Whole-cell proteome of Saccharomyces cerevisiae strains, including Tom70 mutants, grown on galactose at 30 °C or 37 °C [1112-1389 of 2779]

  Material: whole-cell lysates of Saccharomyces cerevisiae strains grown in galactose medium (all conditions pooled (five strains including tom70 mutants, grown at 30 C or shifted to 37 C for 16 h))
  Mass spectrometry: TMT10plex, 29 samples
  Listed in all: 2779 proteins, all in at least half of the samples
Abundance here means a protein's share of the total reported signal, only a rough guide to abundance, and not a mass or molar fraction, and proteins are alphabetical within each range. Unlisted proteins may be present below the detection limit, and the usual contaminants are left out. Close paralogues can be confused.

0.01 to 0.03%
Symbol	Protein name
ABF1	ARS-binding factor 1
ADH2	Alcohol dehydrogenase 2
ADH4	Alcohol dehydrogenase 4
AFG3	Mitochondrial inner membrane m-AAA protease component YTA10
AIM10	Probable proline--tRNA ligase, mitochondrial
AIM21	Altered inheritance of mitochondria protein 21
AIM7	Protein AIM7
ALD2	Aldehyde dehydrogenase [NAD(P)+] 1
ALG12	Dol-P-Man:Man(7)GlcNAc(2)-PP-Dol alpha-1,6-mannosyltransferase
ALG2	Alpha-1,3/1,6-mannosyltransferase ALG2
ALG9	Alpha-1,2-mannosyltransferase ALG9
ANP1	Mannan polymerase II complex ANP1 subunit
APD1	Actin patches distal protein 1
APL4	AP-1 complex subunit gamma-1
APN1	Apurinic-apyrimidinic endonuclease 1
APT1	Adenine phosphoribosyltransferase 1
ARC18	Actin-related protein 2/3 complex subunit 3
ATP11	Protein ATP11, mitochondrial
ATP15	ATP synthase subunit epsilon, mitochondrial
ATP17	ATP synthase subunit f, mitochondrial
ATP20	ATP synthase subunit g, mitochondrial
BEM2	GTPase-activating protein BEM2/IPL2
BFR2	Protein BFR2
BMS1	Ribosome biogenesis protein BMS1
BRE1	E3 ubiquitin-protein ligase BRE1
BZZ1	Protein BZZ1
CAB4	Phosphopantetheine adenylyltransferase
CAP2	F-actin-capping protein subunit beta
CDC11	Cell division control protein 11
CDC42	Cell division control protein 42
CMC2	COX assembly mitochondrial protein 2
COA6	Cytochrome c oxidase assembly factor 6
COX5A	Cytochrome c oxidase subunit 5A, mitochondrial
CPR7	Peptidyl-prolyl cis-trans isomerase CYP7
CPT1	Cholinephosphotransferase 1
CRG1	Probable S-adenosylmethionine-dependent methyltransferase CRG1
CSE1	Importin alpha re-exporter
CTS1	Endochitinase
CWH41	Mannosyl-oligosaccharide glucosidase
CWH43	Protein CWH43
CYC3	Holocytochrome-c synthase
DDI1	DNA damage-inducible protein 1
DIP2	U3 small nucleolar RNA-associated protein 12
DJP1	DnaJ-like protein 1
DNF1	Phospholipid-transporting ATPase DNF1
DTD1	D-aminoacyl-tRNA deacylase
DUS3	tRNA-dihydrouridine(47) synthase [NAD(P)(+)]
EAP1	Protein EAP1
ECM21	Protein ECM21
ECM4	Glutathione S-transferase omega-like 2
EDC3	Enhancer of mRNA-decapping protein 3
ELP3	Elongator complex protein 3
EMC10	Endoplasmic reticulum membrane protein complex subunit 10
EMC5	ER membrane protein complex subunit 5
ENA5/ENA2/ENA1	Sodium/potassium exporting P-type ATPase 5
ERG1	Squalene epoxidase ERG1
ERG12	Mevalonate kinase
ERG25	C-4 methylsterol oxidase ERG25
ERG3	Delta(7)-sterol 5(6)-desaturase ERG3
ERV1	Mitochondrial FAD-linked sulfhydryl oxidase ERV1
ERV29	ER-derived vesicles protein ERV29
EXG1	Glucan 1,3-beta-glucosidase I/II
FCY1	Cytosine deaminase
FMP16	Protein FMP16, mitochondrial
FOL2	GTP cyclohydrolase 1
FPR2	Peptidyl-prolyl cis-trans isomerase FPR2
FSF1	Sideroflexin FSF1
FUS3	Mitogen-activated protein kinase FUS3
GAP1	General amino-acid permease GAP1
GAR1	H/ACA ribonucleoprotein complex subunit GAR1
GAS5	1,3-beta-glucanosyltransferase GAS5
GBP2	Serine/arginine (SR)-type shuttling mRNA binding protein GBP2
GCD1	Translation initiation factor eIF2B subunit gamma
GCD10	tRNA (adenine(58)-N(1))-methyltransferase non-catalytic subunit TRM6
GCD2	Translation initiation factor eIF2B subunit delta
GET4	Golgi to ER traffic protein 4
GIM5	Prefoldin subunit 5
GLC8	Protein GLC8
GLO1	Glyoxalase I
GLO2	Hydroxyacylglutathione hydrolase, cytoplasmic isozyme
GND2	6-phosphogluconate dehydrogenase, decarboxylating 2
GOS1	Golgi SNAP receptor complex member 1
GRE2	NADPH-dependent methylglyoxal reductase GRE2
GRX4	Monothiol glutaredoxin-4
HAM1	Inosine triphosphate pyrophosphatase
HGH1	Protein HGH1
HRB1	Serine/arginine (SR)-type shuttling mRNA binding protein HRB1
IFA38	Very-long-chain 3-oxoacyl-CoA reductase
IMH1	Golgin IMH1
INH1	F(1)-ATPase inhibitor IF(1), mitochondrial
IRC24	Benzil reductase ((S)-benzoin forming) IRC24
ITR1	Myo-inositol transporter 1
KAE1	tRNA N6-adenosine threonylcarbamoyltransferase
KRI1	Protein KRI1
KTR1	Alpha-1,2 mannosyltransferase KTR1
LCB1	Serine palmitoyltransferase 1
LCB2	Serine palmitoyltransferase 2
LEM3	Phospholipid-transporting ATPase accessory subunit LEM3
MAP2	Methionine aminopeptidase 2
MCA1	Metacaspase-1
MCD4	GPI ethanolamine phosphate transferase 1
MCM5	Minichromosome maintenance protein 5
MCX1	ATP-dependent clpX-like chaperone, mitochondrial
MDG1	Signal transduction protein MDG1
MDH2	Malate dehydrogenase, cytoplasmic
MDM20	N-terminal acetyltransferase B complex subunit MDM20
MET5	Sulfite reductase [NADPH] subunit beta
MEU1	S-methyl-5'-thioadenosine phosphorylase
MHO1	MEMO1 family protein MHO1
MHP1	MAP-homologous protein 1
MIC10	MICOS complex subunit MIC10
MIC26	MICOS subunit MIC26
MMS2	Ubiquitin-conjugating enzyme variant MMS2
MNN1	Alpha-1,3-mannosyltransferase MNN1
MNN5	Alpha-1,2-mannosyltransferase MNN5
MNN9	Mannan polymerase complexes subunit MNN9
MOT2	General negative regulator of transcription subunit 4
MRP4	Small ribosomal subunit protein uS2m
MRP51	Small ribosomal subunit protein bS1m
MRPL1	Large ribosomal subunit protein uL1m
MRPL13	Large ribosomal subunit protein mL50
MRPL17	Large ribosomal subunit protein mL46
MRPL24	Large ribosomal subunit protein bL28m
MRPL31	Large ribosomal subunit protein mL60
MRPL40	Large ribosomal subunit protein uL24m
MRPS18	Small ribosomal subunit protein uS11m
MRPS5	Small ribosomal subunit protein uS5m
MSC3	Meiotic sister-chromatid recombination protein 3
MSP1	Outer mitochondrial transmembrane helix translocase
NAB2	Nuclear polyadenylated RNA-binding protein NAB2
NAB3	Nuclear polyadenylated RNA-binding protein 3
NHP6B	Non-histone chromosomal protein 6B
NIT3	Omega-amidase NIT3
NMT1	Glycylpeptide N-tetradecanoyltransferase
NNR1	NAD(P)H-hydrate epimerase
NOP14	Nucleolar complex protein 14
NOP9	Nucleolar protein 9
NSA2	Ribosome biogenesis protein NSA2
NUC1	Mitochondrial nuclease
NUP116	Nucleoporin NUP116/NSP116
NUP60	Nucleoporin NUP60
NVJ2	Nucleus-vacuole junction protein 2
NYV1	Vacuolar v-SNARE NYV1
OSH2	Oxysterol-binding protein homolog 2
OST3	Dolichyl-diphosphooligosaccharide--protein glycosyltransferase subunit 3
OTU1	Ubiquitin thioesterase OTU1
OXA1	Mitochondrial inner membrane protein OXA1
OXP1	5-oxoprolinase
PAC10	Prefoldin subunit 3
PAF1	RNA polymerase II-associated protein 1
PAI3	Protease A inhibitor 3
PAL1	Protein PAL1
PAM1	Protein PAM1
PAP1	Poly(A) polymerase
PBA1	Proteasome chaperone 1
PBP4	Protein PBP4
PCT1	Choline-phosphate cytidylyltransferase
PDR16	Phosphatidylinositol transfer protein PDR16
PET123	Small ribosomal subunit protein mS26
PHO85	Cyclin-dependent protein kinase PHO85
PMC1	Calcium-transporting ATPase 2
PMT4	Dolichyl-phosphate-mannose--protein mannosyltransferase 4
PPA2	Inorganic pyrophosphatase, mitochondrial
PPT1	Serine/threonine-protein phosphatase T
PRC1	Carboxypeptidase Y
PRE2	Proteasome subunit beta type-5
PRE4	Proteasome subunit beta type-7
PTC7	Protein phosphatase 2C homolog 7, mitochondrial
QCR10	Cytochrome b-c1 complex subunit 10, mitochondrial
QCR7	Cytochrome b-c1 complex subunit 7, mitochondrial
RAS1	Ras-like protein 1
RCF1	Respiratory supercomplex factor 1, mitochondrial
RCN2	Regulator of calcineurin 2
RFC1	Replication factor C subunit 1
RGI1	Respiratory growth induced protein 1
RHO5	GTP-binding protein RHO5
RIB5	Riboflavin synthase
RIM1	Single-stranded DNA-binding protein RIM1, mitochondrial
RIX7	Ribosome biogenesis ATPase RIX7
RLP7	Ribosome biogenesis protein RLP7
RMD9	RNA-binding protein RMD9, mitochondrial
ROK1	ATP-dependent RNA helicase ROK1
RPB11	DNA-directed RNA polymerase II subunit RPB11
RPB3	DNA-directed RNA polymerase II subunit RPB3
RPB5	DNA-directed RNA polymerases I, II, and III subunit RPABC1
RPB8	DNA-directed RNA polymerases I, II, and III subunit RPABC3
RPC10	DNA-directed RNA polymerases I, II, and III subunit RPABC4
RPL38	Large ribosomal subunit protein eL38
RPL4B	Large ribosomal subunit protein uL4B
RPL8A	Large ribosomal subunit protein eL8A
RPO26	DNA-directed RNA polymerases I, II, and III subunit RPABC2
RPP1A	Large ribosomal subunit protein P1A
RPS25A/RPS25B	Small ribosomal subunit protein eS25A
RPS27B/RPS27A	Small ribosomal subunit protein eS27B
RPS29B	Small ribosomal subunit protein uS14B
RRP9	Ribosomal RNA-processing protein 9
RSA4	Ribosome assembly protein 4
RSM28	Small ribosomal subunit protein mS46
SAS10	Something about silencing protein 10
SBA1	Co-chaperone protein SBA1
SDH3	Succinate dehydrogenase [ubiquinone] cytochrome b subunit, mitochondrial
SDH5	Succinate dehydrogenase assembly factor 2, mitochondrial
SEC28	Coatomer subunit epsilon
SEC9	Protein transport protein SEC9
SER3	D-3-phosphoglycerate dehydrogenase 1
SFH5	Phosphatidylinositol transfer protein SFH5
SGN1	RNA-binding protein SGN1
SGT1	Protein SGT1
SIT4	Serine/threonine-protein phosphatase PP1-1
SLF1	Protein SLF1
SLY1	Protein SLY1
SMB1	Small nuclear ribonucleoprotein-associated protein B
SMT3	Ubiquitin-like protein SMT3
SMY1	Kinesin-related protein SMY1
SNF7	Vacuolar-sorting protein SNF7
SOF1	Protein SOF1
SPE2	S-adenosylmethionine decarboxylase proenzyme
SRP101	Signal recognition particle receptor subunit alpha homolog
SRP40	Suppressor protein SRP40
SSA3	Heat shock protein SSA3
SSH1	Sec sixty-one protein homolog
SSO2	Protein SSO2
SSQ1	Iron-sulfur cluster biogenesis chaperone, mitochondrial
SVF1	Ceramide-binding protein SVF1
SVL3	Styryl dye vacuolar localization protein 3
TDH2	Glyceraldehyde-3-phosphate dehydrogenase 2
TFG1	Transcription initiation factor IIF subunit alpha
TMA17	Translation machinery-associated protein 17
TMA20	Translation machinery-associated protein 20
TOH1	Probable circularly permuted 1,3-beta-glucanase YJL171C
TPK1	cAMP-dependent protein kinase type 1
TRM82	tRNA (guanine-N(7)-)-methyltransferase non-catalytic subunit TRM82
TRP4	Anthranilate phosphoribosyltransferase
TSR1	Ribosome biogenesis protein TSR1
TSR4	20S rRNA accumulation protein 4
TYW1	S-adenosyl-L-methionine-dependent tRNA 4-demethylwyosine synthase
UBC4	Ubiquitin-conjugating enzyme E2 4
UBP10	Ubiquitin carboxyl-terminal hydrolase 10
UBP15	Ubiquitin carboxyl-terminal hydrolase 15
UBP2	Ubiquitin carboxyl-terminal hydrolase 2
UFD1	Ubiquitin fusion degradation protein 1
URA4	Dihydroorotase
URE2	Transcriptional regulator URE2
UTP10	U3 small nucleolar RNA-associated protein 10
UTP13	U3 small nucleolar RNA-associated protein 13
UTP7	U3 small nucleolar RNA-associated protein 7
UTR4	Enolase-phosphatase E1
VAN1	Mannan polymerase I complex VAN1 subunit
VMA7	V-type proton ATPase subunit F
VPS29	Vacuolar protein sorting-associated protein 29
WHI2	Growth regulation protein
WHI3	Protein WHI3
XKS1	Xylulose kinase
YAT2	Carnitine O-acetyltransferase YAT2
YCK3	Casein kinase I homolog 3
YCR090C	UPF0587 protein YCR090C
YDL086W	Putative carboxymethylenebutenolidase
YER134C	Putative magnesium-dependent phosphatase YER134C
YET3	Endoplasmic reticulum transmembrane protein 3
YFR006W	Uncharacterized peptidase YFR006W
YFR016C	Uncharacterized protein YFR016C
YGR111W	Uncharacterized protein YGR111W
YHR097C	Uncharacterized protein YHR097C
YIL108W	Putative zinc metalloproteinase YIL108W
YKL033W-A	Probable pseudouridine-5'-phosphatase YKL033W-A
YKL069W	Free methionine-R-sulfoxide reductase
YMC1	Mitochondrial glycine transporter YMC1
YML079W	Uncharacterized protein YML079W
YMR178W	Uncharacterized protein YMR178W
YNL208W	Uncharacterized protein YNL208W
YOR131C	Uncharacterized hydrolase YOR131C
YPK1	Serine/threonine-protein kinase YPK1
YPK2	Serine/threonine-protein kinase YPK2/YKR2
YPL067C	Uncharacterized protein YPL067C
YPR098C	Uncharacterized mitochondrial outer membrane protein YPR098C
YPT6	GTP-binding protein YPT6
YRB2	Ran-specific GTPase-activating protein 2
YTM1	Ribosome biogenesis protein YTM1